YWHAZ, 14-3-3 protein zeta/delta, Homo sapiens (entries 1 to 271 of 1631)

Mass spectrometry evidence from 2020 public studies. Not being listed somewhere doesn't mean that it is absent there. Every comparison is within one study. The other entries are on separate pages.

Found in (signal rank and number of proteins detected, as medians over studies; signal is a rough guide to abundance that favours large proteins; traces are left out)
• HCC1937 cells	no. 7 of 4100 (1 study)
• LPS141 cells	no. 11 of 6600 (1 study)
• pancreatic ductal adenocarcinoma xenograft (Homo sapiens with Mus musculus)	no. 8 of 2800 (1 study)
• JHOC-5 cells	no. 13 of 6900 (2 studies, 6 to 20)
• patient-derived tumoroids	no. 13 of 6600 (1 study)
• Panc 10.05 cells	no. 14 of 5500 (1 study)
• intestinal epithelial cell monolayers	no. 15 of 5500 (1 study)
• iPSC-derived midbrain dopaminergic neurons	no. 17 of 6800 (2 studies, 5 to 29)
• H441 cells	no. 19 of 7600 (3 studies, 12 to 41)
• neurons	no. 17 of 5800 (1 study)
• naive B cells	no. 14 of 3300 (2 studies, 12 to 15)
• EGI-1 cells	no. 18 of 5800 (1 study)
• temporal cortex	no. 16 of 4800 (2 studies, 9 to 24)
• cultured breast cell line	no. 20 of 6900 (1 study)
• HGEK-16 gingival keratinocytes (Homo sapiens with Aggregatibacter aphrophilus with Aggregatibacter actinomycetemcomitans)	no. 14 of 3300 (1 study)
• HGEK-16 gingival keratinocytes (Homo sapiens with Aggregatibacter actinomycetemcomitans)	no. 14 of 3300 (1 study)
• KM12SM cells	no. 20 of 6700 (1 study)
• H1299 cells	no. 21 of 7300 (3 studies, 15 to 56)
• induced regulatory T cells	no. 15 of 3500 (1 study)
• telencephalic organoids	no. 20 of 5900 (1 study)
• double-positive cells	no. 20 of 5800 (1 study)
• jejunal enteroids	no. 22 of 6700 (1 study)
• memory T cells	no. 20 of 5500 (1 study)
• HGEK-16 gingival keratinocytes	no. 15 of 3100 (1 study)
• HEK293A cells	no. 18 of 4400 (1 study)
• ascending colon	no. 13 of 2300 (1 study)
• chronic lymphocytic leukemia cells	no. 17 of 3800 (3 studies, 10 to 100)
• SK-N-BE(2)-C cells	no. 19 of 4700 (1 study)
• HMEC-1 cells	no. 16 of 3300 (1 study)
• PANC-1 and stellate cell co-culture	no. 13 of 2200 (1 study)
• HGEK-16 gingival keratinocytes (Homo sapiens with Aggregatibacter aphrophilus)	no. 16 of 3300 (1 study)
• SW1463 cells	no. 26 of 8600 (1 study)
• KURAMOCHI cells	no. 20 of 5100 (1 study)
• OE19 cells	no. 16 of 3200 (1 study)
• cardiac endothelial cells	no. 26 of 8400 (1 study)
• EBC-1 cells	no. 20 of 5000 (2 studies, 19 to 21)
• lung endothelial cells	no. 27 of 8500 (1 study)
• colon cancer cells	no. 23 of 6100 (1 study)
• MD55A3 cells	no. 26 of 7700 (1 study)
• NIH:OVCAR-3 cells	no. 21 of 4900 (1 study)
• iPSC-derived dopaminergic neurons	no. 28 of 8800 (1 study)
• LP-1 cells	no. 27 of 8100 (1 study)
• perirhinal cortex	no. 21 of 4900 (1 study)
• CA1 region of hippocampus	no. 22 of 5300 (1 study)
• head and neck squamous cell carcinoma tumor	no. 29 of 9200 (1 study)
• LX-2 cells	no. 26 of 7300 (2 studies, 22 to 30)
• platelets	no. 17 of 3100 (7 studies, 8 to 110)
• SK-MEL-2 cells	no. 25 of 6600 (1 study)
• kidney endothelial cells	no. 29 of 8500 (1 study)
• MDA-MB-415 cells	no. 20 of 4000 (1 study)
• PC-3 cells	no. 24 of 5800 (10 studies, middle half 14 to 54)
• liver endothelial cells	no. 30 of 8400 (1 study)
• PSN1 cells	no. 31 of 8900 (1 study)
• ERα-CALUX cells	no. 23 of 4700 (1 study)
• mammary epithelial and breast cancer cell lines	no. 22 of 4300 (1 study)
• brain endothelial cells	no. 31 of 8500 (1 study)
• jejunal mucosa	no. 27 of 6400 (1 study)
• dorsolateral prefrontal cortex	no. 18 of 2800 (1 study)
• BEAS-2B cells	no. 17 of 2500 (3 studies, 10 to 23)
• NCI-H660 cells	no. 33 of 9500 (1 study)
• A431 cells	no. 27 of 6200 (4 studies, 3 to 68)
• monocyte-derived mature dendritic cells (Homo sapiens with Human alphaherpesvirus 2)	no. 22 of 3900 (1 study)
• naive T cells	no. 26 of 5400 (1 study)
• cortical plate	no. 18 of 2600 (1 study)
• mature monocyte-derived dendritic cells (Homo sapiens with human herpesvirus 2)	no. 22 of 3800 (1 study)
• gingival fibroblasts (Homo sapiens with Human alphaherpesvirus 1)	no. 26 of 5200 (1 study)
• ovarian tumor	no. 31 of 7300 (3 studies, 28 to 99)
• KM12C cells	no. 30 of 6800 (1 study)
• hTERT RPE-1 cells	no. 31 of 7100 (3 studies, 28 to 79)
• OVCAR-8 cells	no. 29 of 6000 (3 studies, 22 to 47)
• MDA-MB-468 cells	no. 28 of 5600 (5 studies, 19 to 110)
• BJ-5ta cells	no. 30 of 6400 (1 study)
• induced neurons	no. 29 of 5900 (5 studies, 6 to 42)
• AsPC-1 cells	no. 24 of 4000 (3 studies, 24 to 26)
• JSQ-3 cells	no. 22 of 3300 (1 study)
• entorhinal cortex	no. 27 of 4800 (1 study)
• MFM223 and MDA-MB-231 cells	no. 33 of 6900 (1 study)
• NCI-H1650 cells	no. 23 of 3300 (1 study)
• ALL-SIL cells	no. 23 of 3300 (1 study)
• HFF-1 cells	no. 28 of 4700 (4 studies, 23 to 55)
• blood outgrowth endothelial cells	no. 37 of 8300 (1 study)
• temporal lobe	no. 25 of 3800 (1 study)
• A1847 cells	no. 27 of 4400 (1 study)
• cortical neurons	no. 19 of 2200 (1 study)
• BT40 cells	no. 28 of 4600 (1 study)
• endometrium	no. 26 of 4000 (1 study)
• iPSC-derived astrocytes (Homo sapiens with JC polyomavirus)	no. 36 of 7600 (1 study)
• prostate cancer organoids	no. 35 of 7100 (1 study)
• monocyte-derived mature dendritic cells	no. 26 of 3900 (1 study)
• neural stem cells	no. 38 of 8400 (2 studies, 38 to 39)
• VCaP cells	no. 34 of 6300 (2 studies, 29 to 38)
• stem cell-derived islets	no. 29 of 4700 (1 study)
• MCF7 cells	no. 27 of 4000 (37 studies, middle half 22 to 39)
• activated CD4+ T cells	no. 25 of 3400 (1 study)
• brain organoids (Homo sapiens with Oropouche virus)	no. 31 of 5200 (1 study)
• CD3+ T cells	no. 24 of 3100 (1 study)
• monocyte-derived mature dendritic cells (Homo sapiens with Human alphaherpesvirus 1)	no. 27 of 3900 (1 study)
• amygdala	no. 18 of 1700 (1 study)
• limbal epithelial stem cells	no. 28 of 4100 (1 study)
• metastatic tumor	no. 20 of 2100 (1 study)
• conventional CD4+ T cells	no. 24 of 3000 (1 study)
• colorectal cancer organoids	no. 30 of 4600 (4 studies, 8 to 240)
• H9 embryonic stem cells	no. 30 of 4600 (1 study)
• neural stem cell spheroids	no. 23 of 2600 (1 study)
• umbilical cord blood	no. 21 of 2200 (1 study)
• placenta barrier model	no. 38 of 7000 (1 study)
• MRC-5 cells (Homo sapiens with Simian adenovirus Y25 with Severe acute respiratory syndrome coronavirus 2)	no. 35 of 5900 (1 study)
• HCT116 cells	no. 32 of 5100 (34 studies, middle half 27 to 53)
• cardiac organoids	no. 33 of 5200 (2 studies, 22 to 44)
• SQ20B cells	no. 26 of 3200 (1 study)
• iPSC-derived cortical neurons	no. 34 of 5500 (2 studies, 10 to 58)
• HCT-15 cells	no. 36 of 5900 (2 studies, 18 to 53)
• blood platelets	no. 24 of 2600 (4 studies, 16 to 29)
• hCMEC/D3 cells	no. 34 of 5500 (2 studies, 30 to 39)
• SKOV3-IP1 cells	no. 37 of 6300 (1 study)
• microglia	no. 40 of 7200 (1 study)
• IGROV1 cells	no. 34 of 5200 (1 study)
• SK-N-BE(2) cells	no. 38 of 6600 (2 studies, 33 to 44)
• 451Lu cells	no. 30 of 4000 (1 study)
• LM2 cells	no. 41 of 7400 (1 study)
• frontal lobe	no. 26 of 3000 (1 study)
• WaGa cells (Homo sapiens with Merkel cell polyomavirus)	no. 31 of 4200 (1 study)
• SK-MEL-147 cells	no. 43 of 8000 (1 study)
• OMM2.5 cells	no. 28 of 3400 (1 study)
• LS1034 cells	no. 43 of 7900 (1 study)
• pancreatic duct-like organoids	no. 35 of 5200 (2 studies, 27 to 43)
• thymus	no. 27 of 3100 (1 study)
• MCF10A cells	no. 29 of 3400 (11 studies, middle half 22 to 42)
• SK-MEL-28 cells	no. 42 of 7000 (2 studies, 38 to 45)
• hippocampus	no. 32 of 4100 (4 studies, 25 to 39)
• jejunal enterocytes	no. 39 of 6200 (1 study)
• tumor interstitial fluid	no. 18 of 1400 (2 studies, 17 to 20)
• HEL cells	no. 37 of 5500 (1 study)
• GAMG cells	no. 43 of 7400 (1 study)
• CD8+ T cells	no. 23 of 2100 (5 studies, 16 to 68)
• intrahepatic cholangiocarcinoma cell lines	no. 26 of 2700 (1 study)
• olfactory bulb	no. 28 of 3000 (2 studies, 23 to 33)
• hESC-derived organoids	no. 43 of 7200 (1 study)
• HFF-1 cells (Homo sapiens with Monkeypox virus)	no. 28 of 3000 (1 study)
• parietal cortex	no. 31 of 3700 (1 study)
• UPMM3 cells	no. 29 of 3200 (1 study)
• TT cells	no. 46 of 8100 (1 study)
• SK-MEL-239 cells	no. 35 of 4700 (1 study)
• peripheral blood leukemia cells	no. 39 of 5600 (3 studies, 35 to 88)
• T cells	no. 32 of 3700 (7 studies, 10 to 65)
• H1975 cells	no. 29 of 3000 (1 study)
• cerebral cortex	no. 36 of 4600 (6 studies, 10 to 270)
• HepaRG cells	no. 25 of 2200 (3 studies, 23 to 210)
• ChiPS4 cells	no. 33 of 3900 (1 study)
• cortical organoids	no. 37 of 4800 (5 studies, 23 to 180)
• colorectal tumor	no. 34 of 4000 (5 studies, 28 to 77)
• AGS cells	no. 39 of 5300 (3 studies, 34 to 41)
• HSB-2 cells	no. 31 of 3300 (1 study)
• regulatory T cells	no. 30 of 3100 (1 study)
• Merkel cell carcinoma xenograft tumor (Homo sapiens with Mus musculus)	no. 56 of 11000 (1 study)
• neuroepithelial stem cells	no. 31 of 3200 (1 study)
• differentiated neurons	no. 31 of 3200 (1 study)
• teratoma	no. 32 of 3400 (1 study)
• kidney tubular epithelial cells	no. 53 of 9200 (1 study)
• choroid plexus organoids	no. 44 of 6300 (1 study)
• gastric cancer cell lines	no. 48 of 7500 (1 study)
• JJN-3 cells	no. 51 of 8400 (1 study)
• pancreatic cancer cells	no. 44 of 6300 (3 studies, 41 to 660)
• H1688 cells	no. 26 of 2200 (1 study)
• skin organoid epidermis	no. 47 of 7100 (1 study)
• SeAx cells	no. 33 of 3500 (1 study)
• hTERT-BJ-5ta fibroblasts	no. 27 of 2300 (1 study)
• A549 cells (Homo sapiens with Influenza B virus)	no. 41 of 5300 (1 study)
• 22Rv1 cells	no. 40 of 5100 (9 studies, middle half 18 to 78)
• patient-derived glioblastoma cells	no. 36 of 4100 (1 study)
• SUP-T1 cells	no. 30 of 2700 (2 studies, 27 to 32)
• MEL202 R625G-DEG cells	no. 51 of 7900 (1 study)
• SCC61 cells	no. 33 of 3300 (1 study)
• aortic endothelial cells	no. 45 of 6100 (2 studies, 27 to 63)
• HPAF-II cells	no. 30 of 2700 (3 studies, 5 to 47)
• H4 neuroglioma cells	no. 34 of 3500 (1 study)
• HPB-ALL cells	no. 33 of 3200 (1 study)
• DLD-1 cells	no. 36 of 3800 (9 studies, middle half 35 to 39)
• striatum	no. 17 of 840 (1 study)
• SaOS-2 cells	no. 49 of 7000 (1 study)
• OPM-2 cells	no. 53 of 8100 (1 study)
• ileum	no. 35 of 3500 (1 study)
• MRC-5 cells	no. 35 of 3500 (3 studies, 30 to 67)
• lung microvascular endothelial cells	no. 40 of 4600 (1 study)
• subplate	no. 17 of 830 (1 study)
• HPAC cells	no. 29 of 2400 (3 studies, 26 to 40)
• medulla oblongata	no. 32 of 2900 (1 study)
• colon goblet cells	no. 49 of 6800 (1 study)
• Caki-1 cells	no. 28 of 2200 (3 studies, 18 to 43)
• N/TERT keratinocytes	no. 41 of 4700 (1 study)
• BJ fibroblasts	no. 30 of 2500 (1 study)
• HMy2.C1R cells	no. 53 of 7700 (1 study)
• intestinal organoid monolayers (Homo sapiens with microbial community)	no. 48 of 6300 (1 study)
• AC16 cells	no. 48 of 6500 (2 studies, 46 to 51)
• duodenum	no. 22 of 1300 (2 studies, 17 to 27)
• UPMM2 cells	no. 33 of 3000 (1 study)
• bone marrow mesenchymal stromal cells	no. 42 of 4800 (2 studies, 41 to 43)
• 92-1 cells	no. 33 of 2900 (1 study)
• OVSAHO cells	no. 43 of 5000 (1 study)
• PeTa cells	no. 37 of 3700 (1 study)
• middle temporal gyrus	no. 35 of 3200 (1 study)
• esophageal epithelium	no. 31 of 2500 (1 study)
• iPSC-derived cardiomyocyte differentiation culture	no. 41 of 4400 (1 study)
• UPMD2 cells	no. 35 of 3200 (1 study)
• stratum corneum	no. 37 of 3500 (1 study)
• MOLT-4 cells	no. 46 of 5600 (2 studies, 35 to 58)
• skin-derived mast cells	no. 40 of 4100 (1 study)
• HT-29 cells	no. 53 of 7100 (6 studies, 43 to 470)
• enteroids	no. 50 of 6300 (1 study)
• Capan-2 cells	no. 31 of 2400 (3 studies, 25 to 68)
• mature monocyte-derived dendritic cells	no. 39 of 3800 (1 study)
• NCI-H2030 cells	no. 48 of 5600 (2 studies, 46 to 49)
• KG-1a cells	no. 49 of 6000 (1 study)
• H292 cells	no. 26 of 1700 (1 study)
• meibomian gland carcinoma cells	no. 39 of 3800 (1 study)
• KARPAS-45 cells	no. 37 of 3400 (1 study)
• pancreatic tumor epithelium	no. 36 of 3200 (1 study)
• H1944 cells	no. 33 of 2700 (1 study)
• HCCLM3 cells	no. 49 of 5800 (1 study)
• bronchial epithelial cells	no. 39 of 3700 (3 studies, 13 to 59)
• RS4;11 cells	no. 49 of 5800 (1 study)
• PC-3 and PC-3M cells	no. 33 of 2600 (1 study)
• aortic smooth muscle cells	no. 47 of 5300 (1 study)
• rectal cancer	no. 41 of 4000 (1 study)
• THP-1 cells (Homo sapiens with Mycobacterium marinum)	no. 36 of 3100 (1 study)
• Mast97 cells	no. 61 of 8700 (1 study)
• Ewing sarcoma cells	no. 56 of 7300 (1 study)
• oral squamous cell carcinoma tissue	no. 27 of 1700 (1 study)
• LNCaP AI cells	no. 54 of 6700 (1 study)
• RPTEC/TERT1 cells	no. 38 of 3300 (2 studies, 32 to 44)
• SK-OV-3 cells	no. 38 of 3400 (6 studies, 25 to 320)
• testicular peritubular cells	no. 34 of 2600 (2 studies, 29 to 38)
• SK-HEP-1 cells	no. 40 of 3600 (1 study)
• EOL-1 cells	no. 51 of 5900 (1 study)
• lung tumor	no. 46 of 4700 (5 studies, 33 to 170)
• SK-N-BE(2) cells (Homo sapiens with Human alphaherpesvirus 3)	no. 50 of 5600 (1 study)
• BT-20 cells	no. 52 of 6000 (2 studies, 14 to 90)
• 786-O cells	no. 27 of 1600 (3 studies, 24 to 65)
• KGN cells	no. 43 of 4100 (3 studies, 26 to 68)
• iPSC-derived midbrain progenitor cells	no. 55 of 6700 (1 study)
• iPSC-derived myoblasts	no. 51 of 5700 (1 study)
• HBEC3-KT cells	no. 46 of 4600 (1 study)
• DKFZ-BT40 cells	no. 51 of 5600 (1 study)
• lung adenocarcinoma cells	no. 51 of 5600 (3 studies, 46 to 180)
• occipital artery	no. 44 of 4200 (1 study)
• A375 cells	no. 51 of 5600 (16 studies, middle half 40 to 76)
• luminal progenitor cells	no. 52 of 5800 (1 study)
• lymphoma cell lines	no. 65 of 9100 (1 study)
• dental pulp stem cells	no. 45 of 4400 (1 study)
• SW480 cells	no. 55 of 6500 (9 studies, middle half 47 to 150)
• brain	no. 47 of 4700 (5 studies, 29 to 69)
• AML cells	no. 52 of 5800 (4 studies, 32 to 230)
• dermal lymphatic endothelial cells	no. 47 of 4600 (1 study)
• MOLM-13 cells	no. 48 of 4800 (4 studies, 25 to 160)
• ES-2 cells	no. 48 of 4800 (1 study)
• anus	no. 35 of 2600 (1 study)
• iPSC-derived neurons	no. 57 of 6800 (6 studies, 25 to 300)
• bone marrow	no. 43 of 3800 (2 studies, 22 to 64)
• HUVEC	no. 54 of 6000 (7 studies, 21 to 300)
• CFPAC-1 cells	no. 32 of 2200 (2 studies, 29 to 36)
• MAST109 cells	no. 65 of 8700 (1 study)
• NUGC cells	no. 33 of 2200 (1 study)
• spinal cord	no. 20 of 820 (1 study)
• RPE1 cells	no. 38 of 3000 (6 studies, 19 to 180)
• MDA-MB-231 cells	no. 45 of 4100 (40 studies, middle half 28 to 96)
• SUIT-2 cells	no. 34 of 2300 (2 studies, 27 to 40)
• mature monocyte-derived dendritic cells (Homo sapiens with human herpesvirus 1)	no. 43 of 3800 (1 study)
• 1321N1 cells	no. 73 of 11000 (1 study)
• glioma stem cells	no. 59 of 7000 (3 studies, 43 to 180)
• RCC4 cells	no. 56 of 6300 (1 study)
• CaOV3 cells	no. 50 of 5000 (1 study)